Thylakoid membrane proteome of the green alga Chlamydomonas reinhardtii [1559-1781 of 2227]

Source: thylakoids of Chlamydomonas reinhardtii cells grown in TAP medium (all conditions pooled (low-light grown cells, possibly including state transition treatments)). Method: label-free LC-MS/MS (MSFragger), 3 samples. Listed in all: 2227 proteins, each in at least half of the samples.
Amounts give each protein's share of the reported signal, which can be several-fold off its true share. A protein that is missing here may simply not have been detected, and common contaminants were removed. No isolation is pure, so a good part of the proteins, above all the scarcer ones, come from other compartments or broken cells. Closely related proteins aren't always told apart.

- CHLRE_06g260350v5 (J domain-containing protein) [A0A2K3DMQ4] — 17 ppm
- CHLRE_03g155750v5 (C-type lectin domain-containing protein) [A0A2K3DW02] — 17 ppm
- CHLRE_13g562550v5 (NADPH:adrenodoxin oxidoreductase, mitochondrial) [A0A2K3CZ17] — 17 ppm, detected in 2 of 3
- CHLRE_09g409850v5 (Uncharacterized protein) [A8J4M0] — 17 ppm, detected in 2 of 3
- CHLRE_12g537641v5 (Lysophospholipid acyltransferase) [A0A2K3D5A5] — 17 ppm
- CHLRE_06g278122v5 (BPI2 domain-containing protein) [A0A2K3DNW6] — 17 ppm
- TRXo (Thioredoxin o) [Q84XS0] — 17 ppm
- CHLRE_10g433400v5 (Mitochondrial pyruvate carrier) [A0A2K3DA07] — 17 ppm
- CHLRE_05g247851v5 (Granulins domain-containing protein) [A8I5R9] — 17 ppm
- CHLRE_01g069472v5 (Cysteine--tRNA ligase) [A0A2K3E8I8] — 17 ppm
- CHLRE_03g197500v5 (Calmodulin) [A0A2K3DYQ5] — 17 ppm, detected in 2 of 3
- CHLRE_06g262850v5 (Uncharacterized protein) [A8HX77] — 17 ppm
- CHLRE_12g540700v5 (Dolichol kinase) [A0A2K3D6Y3] — 17 ppm
- CHLRE_14g615050v5 (S5A_REDUCTASE domain-containing protein) [A0A2K3CXI8] — 17 ppm
- CHLRE_14g632950v5 (Not1-domain-containing protein) [A0A2K3CYY3] — 17 ppm
- CHLRE_03g153450v5 (Uncharacterized protein) [A8J7P4] — 17 ppm, detected in 2 of 3
- CHLRE_01g012500v5 (PRA1 family protein) [A0A2K3E5J8] — 17 ppm
- CHLRE_02g074150v5 (Histidine kinase domain-containing protein) [A0A2K3E007] — 17 ppm, detected in 2 of 3
- CHLRE_01g063997v5 (LsmAD domain-containing protein) [A0A2K3E8H7] — 17 ppm
- CHLRE_10g418950v5 (Kinesin motor domain-containing protein) [A0A2K3D915] — 17 ppm
- CHLRE_01g044650v5 (SMP-LTD domain-containing protein) [A0A2K3E7M4] — 17 ppm
- CHLRE_07g325755v5 (YCII-related domain-containing protein) [A8JGZ8] — 17 ppm, detected in 2 of 3
- CHLRE_12g492650v5 (FAS1 domain-containing protein) [A0A2K3D1W6] — 17 ppm
- CHLRE_16g674050v5 (PKS_ER domain-containing protein) [A0A2K3CVJ6] — 17 ppm
- CHLRE_11g467550v5 (Dihydroorotase) [A0A2K3D822] — 16 ppm, detected in 2 of 3
- CHLRE_06g267200v5 (NADH:ubiquinone oxidoreductase 20,9 kD-like subunit) [Q6UP28] — 16 ppm
- CHLRE_11g467597v5 (ABC transporter domain-containing protein) [A0A2K3D7F0] — 16 ppm
- Q944U2 (Intraflagellar transport protein component IFT52) — 16 ppm, detected in 2 of 3
- CHLRE_12g543100v5 (tRNA (adenine(58)-N(1))-methyltransferase non-catalytic subunit TRM6) [A0A2K3D6S5] — 16 ppm
- CHLRE_10g445600v5 (Bms1-type G domain-containing protein) [A0A2K3DAU6] — 16 ppm
- CHLRE_16g677950v5 (PKS_ER domain-containing protein) [A0A2K3CV96] — 16 ppm
- CHLRE_01g049900v5 (PUB domain-containing protein) [A0A2K3E7Y7] — 16 ppm
- CHLRE_10g422300v5 (Thioredoxin-dependent peroxiredoxin) [A8ICK6] — 16 ppm
- CHLRE_10g459500v5 (Nucleolar GTP-binding protein 1) [A0A2K3DBT0] — 16 ppm
- CHLRE_17g723250v5 (Zinc protease) [A0A2K3CQG3] — 16 ppm
- CHLRE_17g703850v5 (Uncharacterized protein) [A8IPZ5] — 16 ppm
- CHLRE_03g182950v5 (RNA helicase) [A0A2K3DXU4] — 16 ppm, detected in 2 of 3
- SPS1p (thermospermine synthase) [D5LAU0] — 16 ppm
- 522875m (522875m) [D5LAZ5] — 16 ppm
- EZY12 (UDP-glucose 6-dehydrogenase) [A2PZC3] — 16 ppm
- CHLRE_12g505950v5 (Mitochondrial import inner membrane translocase subunit TIM50) [A0A2K3D2X2] — 16 ppm
- CHLRE_16g694850v5 (Arginine biosynthesis bifunctional protein ArgJ, chloroplastic) [A0A2K3CSB8] — 16 ppm, detected in 2 of 3
- CHLRE_06g273500v5 (Apyrase) [A0A2K3DNI0] — 16 ppm
- CHLRE_17g717950v5 (Extracellular matrix glycoprotein pherophorin-) [A0A2K3CQ52] — 16 ppm, detected in 2 of 3
- CHLRE_17g745097v5 (SERPIN domain-containing protein) [A0A2K3CS22] — 16 ppm
- CHLRE_13g584850v5 (Uncharacterized protein) [A8HUC9] — 16 ppm
- CHLRE_01g047550v5 (Uncharacterized protein) [A8HN42] — 16 ppm
- CHLRE_01g007600v5 (Chalcone-flavonone isomerase family protein) [A0A2K3E5A4] — 16 ppm, detected in 2 of 3
- CHLRE_01g049600v5 (ATP synthase protein I-related protein) [A0A2K3E7Y5] — 16 ppm, detected in 2 of 3
- CHLRE_03g197350v5 (Cell division cycle 5-like protein) [A0A2K3DYR4] — 16 ppm, detected in 2 of 3
- CHLRE_09g389912v5 (Phospholipase A-2-activating protein) [A0A2K3DE20] — 15 ppm
- CHLRE_10g458500v5 (Aspartate kinase) [A0A2K3DBP3] — 15 ppm
- CHLRE_12g510250v5 (DUF202 domain-containing protein) [A8IKM0] — 15 ppm
- CHLRE_16g655600v5 (VASt domain-containing protein) [A0A2K3CT59] — 15 ppm
- CHLRE_03g189950v5 (Stress-induced-phosphoprotein 1) [A0A2K3DY96] — 15 ppm
- CHLRE_12g533351v5 (AAA domain-containing protein) [A0A2K3D4Y8] — 15 ppm
- CHLRE_16g658450v5 (GTP-binding protein EngA) [A0A2K3CTD6] — 15 ppm
- CHLRE_12g555550v5 (Villin-1) [A0A2K3D5U6] — 15 ppm
- CHLRE_01g016050v5 (MPN domain-containing protein) [A0A2K3E5Q8] — 15 ppm
- CHLRE_06g271700v5 (M20_dimer domain-containing protein) [A0A2K3DNF2] — 15 ppm, detected in 2 of 3
- CHLRE_03g165000v5 (Translation factor GUF1 homolog, chloroplastic) [A0A2K3DWN1] — 15 ppm, detected in 2 of 3
- CHLRE_14g615000v5 (Peptide-methionine (R)-S-oxide reductase) [A0A2K3CXI9] — 15 ppm
- CHLRE_02g094100v5 (Thioredoxin domain-containing protein) [A8I9L1] — 15 ppm
- CHLRE_08g383650v5 (Nuclear pore complex protein Nup85) [A0A2K3DI91] — 15 ppm
- CHLRE_04g225350v5 (GYF domain-containing protein) [A0A2K3DUJ0] — 15 ppm, detected in 2 of 3
- CHLRE_02g088400v5 (PDZ domain-containing protein) [A0A2K3E132] — 15 ppm, detected in 2 of 3
- CHLRE_03g204150v5 (Intraflagellar transport protein 80) [A5Z0S9] — 15 ppm
- CHLRE_04g229700v5 (UTP--glucose-1-phosphate uridylyltransferase) [A8ITF3] — 15 ppm
- CHLRE_17g705400v5 (Proteasome subunit alpha type) [A8IRE2] — 15 ppm, detected in 2 of 3
- CHLRE_12g519450v5 (GLTP domain-containing protein) [A0A2K3D402] — 15 ppm
- CHLRE_17g728800v5 (Isopropylmalate dehydrogenase-like domain-containing protein) [A8J6V1] — 15 ppm
- CHLRE_10g456100v5 (NAD(P)H dehydrogenase (quinone)) [Q19VH5] — 15 ppm
- CHLRE_07g313450v5 (DNA-directed DNA polymerase) [A0A2K3DII2] — 15 ppm
- CHLRE_08g376100v5 (3'-phosphoadenosine 5'-phosphate phosphatase) [A0A2K3DHQ7] — 15 ppm
- CHLRE_06g308850v5 (Eukaryotic translation initiation factor 3 30 kDa subunit) [A0A2K3DRI2] — 15 ppm
- CHLRE_02g147302v5 (Aminotran_1_2 domain-containing protein) [A0A2K3E3U1] — 15 ppm
- CHLRE_03g202113v5 (Phosphoribosylaminoimidazolesuccinocarboxamide synthase) [A8JBQ5] — 15 ppm, detected in 2 of 3
- CHLRE_01g017050v5 (Mitochondrial carrier) [A0A2K3E5T9] — 15 ppm
- CHLRE_06g278225v5 (N-alpha-acetyltransferase 16, NatA auxiliary subunit) [A0A2K3DP68] — 15 ppm
- CHLRE_02g088100v5 (DLH domain-containing protein) [A0A2K3E115] — 15 ppm, detected in 2 of 3
- CHLRE_01g026900v5 (FAD_binding_3 domain-containing protein) [A0A2K3E6F5] — 15 ppm
- CHLRE_05g246900v5 (Cupredoxin_1 domain-containing protein) [A0A2K3DS74] — 14 ppm, detected in 2 of 3
- CHLRE_12g529500v5 (Putative rRNA methyltransferase) [A0A2K3D4Q6] — 14 ppm
- CHLRE_10g428050v5 (Basal body protein) [A0A2K3D9M9] — 14 ppm
- CHLRE_16g663400v5 (UPF0187-domain-containing protein) [A0A2K3CTQ2] — 14 ppm
- CHLRE_07g356850v5 (Usp domain-containing protein) [A0A2K3DLP2] — 14 ppm
- CHLRE_03g177900v5 (Metaxin) [A0A2K3DXJ3] — 14 ppm, detected in 2 of 3
- CHLRE_14g616250v5 (Polyketide_cyc domain-containing protein) [A0A2K3CXL6] — 14 ppm
- AOX1 (Ubiquinol oxidase) [O65000] — 14 ppm, detected in 2 of 3
- CHLRE_15g641600v5 (DUF2237 domain-containing protein) [A0A2K3CWU8] — 14 ppm
- CHLRE_09g391171v5 (Glutamine amidotransferase type-2 domain-containing protein) [A0A2K3DE63] — 14 ppm, detected in 2 of 3
- CHLRE_03g199759v5 (Uncharacterized protein) [A8JBN8] — 14 ppm, detected in 2 of 3
- CHLRE_06g250800v5 (WW domain-containing protein) [A0A2K3DLY3] — 14 ppm, detected in 2 of 3
- CHLRE_02g107300v5 (4-hydroxy-tetrahydrodipicolinate synthase) [A0A2K3E2N0] — 14 ppm, detected in 2 of 3
- CHLRE_17g702750v5 (3-ketodihydrosphingosine reductase tsc10) [A0A2K3CP34] — 14 ppm, detected in 2 of 3
- CHLRE_03g199300v5 (Aha1_N domain-containing protein) [A0A2K3DZH5] — 14 ppm, detected in 2 of 3
- CHLRE_01g007774v5 (RING-type domain-containing protein) [A0A2K3E565] — 14 ppm
- ARG9 (Acetylornithine transaminase) [A8J933] — 14 ppm
- CHLRE_04g225900v5 (Uncharacterized protein) [A8IT75] — 14 ppm
- CHLRE_09g407016v5 (cobW domain-containing protein) [A0A2K3DFB7] — 14 ppm
- CHLRE_03g168550v5 (Amino acid transporter transmembrane domain-containing protein) [A8IF06] — 14 ppm
- CHLRE_14g608800v5 (Chlorophyll(Ide) b reductase) [A0A2K3CX48] — 14 ppm, detected in 2 of 3
- CHLRE_19g751197v5 (NUC173 domain-containing protein) [A0A2K3CNG0] — 14 ppm
- CHLRE_09g401600v5 (DNA/RNA-binding protein Alba-like domain-containing protein) [A8J1I6] — 14 ppm
- CHLRE_13g565250v5 (Usp domain-containing protein) [A0A2K3CZ86] — 14 ppm, detected in 2 of 3
- CHLRE_01g010450v5 (WW domain-containing protein) [A0A2K3E5D0] — 14 ppm
- CHLRE_07g333950v5 (Vacuolar protein sorting-associated protein 45) [A0A2K3DK28] — 14 ppm, detected in 2 of 3
- CHLRE_10g425950v5 (tRNA_edit domain-containing protein) [A0A2K3D9I0] — 14 ppm
- CHLRE_01g006950v5 (Fructose-bisphosphate aldolase) [A8JCY4] — 13 ppm
- CHLRE_07g329700v5 (AAA+ ATPase domain-containing protein) [A8IHB3] — 13 ppm, detected in 2 of 3
- CHLRE_13g603500v5 (ATP synthase subunit d, mitochondrial) [A0A2K3D193] — 13 ppm, detected in 2 of 3
- CHLRE_08g380201v5 (Shikimate dehydrogenase (NADP(+))) [A0A2K3DHZ1] — 13 ppm
- CHLRE_15g640250v5 (60S ribosomal export protein NMD3) [A0A2K3CWM0] — 13 ppm
- CHLRE_12g501100v5 (TRAM domain-containing protein) [A0A2K3D379] — 13 ppm
- CHLRE_06g286300v5 (Methyltransf_25 domain-containing protein) [A0A2K3DQ47] — 13 ppm
- CHLRE_03g173000v5 (SURF6 domain-containing protein) [A0A2K3DX66] — 13 ppm
- CHLRE_01g020950v5 (Ribosome biogenesis regulatory protein) [A0A2K3E650] — 13 ppm
- 182390p (Leucine zipper transcription factor-like protein 1) [A8HYK1] — 13 ppm
- CHLRE_09g397250v5 (FA_desaturase domain-containing protein) [A0A2K3DD32] — 13 ppm
- CHLRE_13g592050v5 (Allantoinase) [A8IWA3] — 13 ppm
- CHLRE_07g322176v5 (DNA-directed RNA polymerase subunit beta) [A0A2K3DJ39] — 13 ppm
- CHLRE_01g038650v5 (RRM domain-containing protein) [A0A2K3E780] — 13 ppm
- CHLRE_03g144647v5 (PP28 domain-containing protein) [A0A2K3DV67] — 13 ppm
- CHLRE_03g151700v5 (Saposin B-type domain-containing protein) [A8J2L8] — 13 ppm
- CHLRE_17g725350v5 (Glucosidase 2 subunit beta) [A0A2K3CQK9] — 13 ppm
- CHLRE_11g467717v5 (CN hydrolase domain-containing protein) [A0A2K3D7T0] — 13 ppm
- CHLRE_13g562150v5 (Obg-like ATPase 1) [A0A2K3CYZ7] — 13 ppm, detected in 2 of 3
- CHLRE_03g175750v5 (JmjC domain-containing protein) [A0A2K3DXE4] — 13 ppm
- CHLRE_02g087150v5 (MYND-type domain-containing protein) [A0A2K3E125] — 13 ppm
- CHLRE_09g386753v5 (Cell division protein ZipA) [A0A2K3DCH3] — 13 ppm
- CHLRE_11g467612v5 (Methyltranfer_dom domain-containing protein) [A0A2K3D7F7] — 13 ppm
- CHLRE_10g435300v5 (Aspartyl aminopeptidase) [A0A2K3DA52] — 13 ppm
- CHLRE_14g611850v5 (Transmembrane 9 superfamily member) [A8JAK4] — 13 ppm
- CHLRE_06g304400v5 (SOUL heme-binding protein) [A0A2K3DR68] — 13 ppm
- CHLRE_16g679600v5 (LRRcap domain-containing protein) [A0A2K3CV63] — 13 ppm, detected in 2 of 3
- CHLRE_02g104350v5 (Thioredoxin domain-containing protein) [A0A2K3E2I4] — 13 ppm, detected in 2 of 3
- CHLRE_14g632450v5 (Kazal-like domain-containing protein) [A0A2K3CYT0] — 13 ppm
- CHLRE_07g325734v5 (Nucleoside diphosphate kinase) [A0A2K3DJF1] — 13 ppm, detected in 2 of 3
- CHLRE_01g016850v5 (Small EDRK-rich factor-like N-terminal domain-containing protein) [A8HPM7] — 13 ppm, detected in 2 of 3
- CHLRE_06g283800v5 (HECT domain-containing protein) [A0A2K3DPU1] — 13 ppm
- CHLRE_04g221250v5 (Threonine synthase) [A0A2K3DU99] — 13 ppm
- A5YU13 (CYP97C3) — 13 ppm
- CHLRE_15g643550v5 (SOR_SNZ domain-containing protein) [A0A2K3CWZ6] — 12 ppm, detected in 2 of 3
- CHLRE_12g550700v5 (Formyl_trans_N domain-containing protein) [A0A2K3D664] — 12 ppm
- CHLRE_03g184550v5 (DUF1995 domain-containing protein) [A0A2K3DY03] — 12 ppm, detected in 2 of 3
- CHLRE_03g144164v5 (Peptidase M50 domain-containing protein) [A8J375] — 12 ppm
- CHLRE_06g280050v5 (Uncharacterized protein) [A0A2K3DPK1] — 12 ppm
- CHLRE_16g664850v5 (Protein kinase domain-containing protein) [A0A2K3CTS3] — 12 ppm
- CHLRE_17g722650v5 (SLBB domain-containing protein) [A0A2K3CQF9] — 12 ppm
- CHLRE_08g368900v5 (Alanine--tRNA ligase) [A0A2K3DH17] — 12 ppm
- CHLRE_02g093350v5 (PAP_fibrillin domain-containing protein) [A0A2K3E1E9] — 12 ppm, detected in 2 of 3
- CHLRE_09g402750v5 (Conserved oligomeric Golgi complex subunit 2) [A0A2K3DCQ3] — 12 ppm, detected in 2 of 3
- CHLRE_07g355600v5 (Thioredoxin reductase) [A0A2K3DLM9] — 12 ppm
- CHLRE_12g509000v5 (Mitogen-activated protein kinase) [A0A2K3D2P4] — 12 ppm
- CHLRE_03g151650v5 (Lysine methyltransferase) [A0A2K3DVQ6] — 12 ppm, detected in 2 of 3
- CHLRE_02g145050v5 (4-(cytidine 5'-diphospho)-2-C-methyl-D-erythritol kinase) [A8J0V1] — 12 ppm
- CHLRE_09g389430v5 (Phenylalanine--tRNA ligase) [A8J168] — 12 ppm, detected in 2 of 3
- CHLRE_02g079400v5 (Uncharacterized protein) [A8IAJ4] — 12 ppm
- CHLRE_07g329650v5 (DUF924 domain-containing protein) [A0A2K3DJU8] — 12 ppm, detected in 2 of 3
- CHLRE_03g170800v5 (CR027 protein) [Q84X77] — 12 ppm, detected in 2 of 3
- RSP9 (Radial spoke protein 9) [Q27YU5] — 12 ppm
- CHLRE_13g572900v5 (Oligopeptidase A) [A0A2K3CZS7] — 12 ppm, detected in 2 of 3
- Cds1 (ATP-binding cassette half-transporter cadmium sensitive 1) [Q6VTH1] — 12 ppm
- CHLRE_08g384000v5 (Cytochrome P450) [A0A2K3DI95] — 12 ppm, detected in 2 of 3
- CHLRE_07g353550v5 (SUI1 domain-containing protein) [A0A2K3DLH8] — 12 ppm
- CHLRE_06g278211v5 (Uncharacterized protein) [A8J8Z0] — 12 ppm
- CHLRE_16g678000v5 (Uncharacterized protein) [A0A2K3CV95] — 12 ppm, detected in 2 of 3
- CHLRE_14g618950v5 (ER membrane protein complex subunit 10) [A0A2K3CXT6] — 12 ppm
- CHLRE_13g578451v5 (Leucine--tRNA ligase) [A0A2K3D070] — 12 ppm
- DLA3p (Dihydrolipoamide acetyltransferase component of pyruvate dehydrogenase complex) [A8HYH4] — 12 ppm
- CHLRE_02g116500v5 (Carboxypeptidase) [A0A2K3E3E4] — 12 ppm, detected in 2 of 3
- CHLRE_08g358552v5 (Mediator of RNA polymerase II transcription subunit 13) [A0A2K3DG91] — 12 ppm
- CHLRE_07g328850v5 (non-specific serine/threonine protein kinase) [A8IHF8] — 12 ppm
- CHLRE_09g402256v5 (Choice-of-anchor D domain-containing protein) [A0A2K3DF50] — 12 ppm
- CHLRE_06g303300v5 (Peptidyl-prolyl cis-trans isomerase CYP38-like PsbQ-like domain-containing protein) [A8INE5] — 12 ppm
- CHLRE_09g391652v5 (Noc2-domain-containing protein) [A0A2K3DE77] — 12 ppm
- CHLRE_02g141250v5 (Protein-serine/threonine phosphatase) [A0A2K3E435] — 12 ppm, detected in 2 of 3
- CHLRE_10g437950v5 (Alpha-mannosidase) [A0A2K3DAA6] — 12 ppm
- CHLRE_03g166650v5 (P-loop containing nucleoside triphosphate hydrolase protein) [A0A2K3DWS4] — 12 ppm, detected in 2 of 3
- CHLRE_02g144005v5 (GDSL family lipase) [A0A2K3E3X9] — 12 ppm, detected in 2 of 3
- CHLRE_16g675850v5 (APH domain-containing protein) [A0A2K3CVE5] — 12 ppm
- CHLRE_10g438700v5 (Utp12 domain-containing protein) [A0A2K3DAC8] — 11 ppm, detected in 2 of 3
- CHLRE_13g603850v5 (Basic proline-rich protein) [A0A2K3D1B5] — 11 ppm
- CHLRE_10g451400v5 (Molybdopterin biosynthesis protein CNX1) [A0A2K3DB71] — 11 ppm
- CHLRE_04g228450v5 (Integral membrane protein) [A0A2K3DUS2] — 11 ppm
- CHLRE_16g672050v5 (NAD(P)-bd_dom domain-containing protein) [A8J3E5] — 11 ppm
- CHLRE_06g273413v5 (SAM_MT_RSMB_NOP domain-containing protein) [A0A2K3DNJ8] — 11 ppm
- CHLRE_10g428650v5 (Protein kinase domain-containing protein) [A0A2K3D9N8] — 11 ppm, detected in 2 of 3
- HST (Homogentisate solanesyltransferase, chloroplastic) [A1JHN0] — 11 ppm, detected in 2 of 3
- CHLRE_17g724150v5 (Dynamin-type G domain-containing protein) [A0A2K3CQI1] — 11 ppm
- CHLRE_01g032600v5 (Apple domain-containing protein) [A0A2K3E6U0] — 11 ppm, detected in 2 of 3
- CHLRE_11g468350v5 (FAD_binding_3 domain-containing protein) [A0A2K3D846] — 11 ppm
- CHLRE_01g004950v5 (DJ-1/PfpI domain-containing protein) [A8JFZ4] — 11 ppm, detected in 2 of 3
- CHLRE_17g715750v5 (Uncharacterized protein) [A8JD99] — 11 ppm
- CHLRE_08g375900v5 (Eukaryotic translation initiation factor 2A) [A0A2K3DHP9] — 11 ppm
- CHLRE_06g267100v5 (Signal recognition particle subunit SRP68) [A0A2K3DN40] — 11 ppm
- CHLRE_08g382950v5 (Uncharacterized protein) [A8IZ27] — 11 ppm
- CHLRE_13g566700v5 (U2 small nuclear ribonucleoprotein B) [A0A2K3CZB9] — 11 ppm, detected in 2 of 3
- CHLRE_01g007700v5 (Cytosol aminopeptidase domain-containing protein) [A0A2K3E592] — 11 ppm
- CHLRE_01g038850v5 (SAP domain-containing protein) [A0A2K3E781] — 11 ppm, detected in 2 of 3
- CHLRE_03g182500v5 (Signal recognition particle subunit SRP72) [A8JH66] — 11 ppm
- CHLRE_02g146600v5 (MHD domain-containing protein) [A0A2K3E3P6] — 11 ppm, detected in 2 of 3
- CHLRE_12g507450v5 (Uncharacterized protein) [A8IK60] — 11 ppm
- CHLRE_09g393450v5 (FAS1 domain-containing protein) [A0A2K3DDB9] — 11 ppm, detected in 2 of 3
- CHLRE_01g011500v5 (MPN domain-containing protein) [A0A2K3E5K0] — 11 ppm
- CHLRE_10g427250v5 (Profilin) [Q94KS3] — 11 ppm
- CHLRE_13g577450v5 (Glycerol-3-phosphate dehydrogenase, mitochondrial) [A0A2K3D061] — 11 ppm, detected in 2 of 3
- CHLRE_06g281050v5 (Uncharacterized protein) [A8J216] — 11 ppm, detected in 2 of 3
- CHLRE_02g116250v5 (Glutamyl-tRNA amidotransferase) [A0A2K3E3B5] — 11 ppm
- CHLRE_01g055400v5 (SRP40_C domain-containing protein) [A0A2K3E8B7] — 11 ppm
- CHLRE_06g287250v5 (Conserved oligomeric Golgi complex subunit 4) [A0A2K3DQ69] — 11 ppm
- CHLRE_03g180850v5 (Protein transport protein SEC23) [A8JH39] — 11 ppm, detected in 2 of 3
- CHLRE_14g626900v5 (Phosphomannomutase) [A0A2K3CYC9] — 11 ppm, detected in 2 of 3
- CHLRE_06g284100v5 (Rh protein) [Q94CJ2] — 11 ppm, detected in 2 of 3
- CHLRE_08g374800v5 (WD_REPEATS_REGION domain-containing protein) [A0A2K3DHL4] — 11 ppm
- CHLRE_16g674800v5 (PAP_fibrillin domain-containing protein) [A0A2K3CVH1] — 11 ppm
- CHLRE_12g540200v5 (ATP-dependent RNA helicase DBP3) [A0A2K3D6Z4] — 11 ppm, detected in 2 of 3
- CHLRE_11g467755v5 (NAD(P)-bd_dom domain-containing protein) [A0A2K3D7X2] — 11 ppm
- CHLRE_06g278256v5 (Uncharacterized protein) [A8J8V5] — 11 ppm
- CHLRE_06g292700v5 (Uncharacterized protein) [A8JFM9] — 11 ppm
- CHLRE_03g200543v5 (Carrier superfamily) [A0A2K3DZJ4] — 11 ppm, detected in 2 of 3
- CHLRE_19g751247v5 (ADP-ribosylation factor-like protein 2-binding protein) [A0A2K3CNF5] — 10 ppm
- GATC (Glutamyl-tRNA(Gln) amidotransferase subunit C, chloroplastic/mitochondrial) [A0A2K3DGR2] — 10 ppm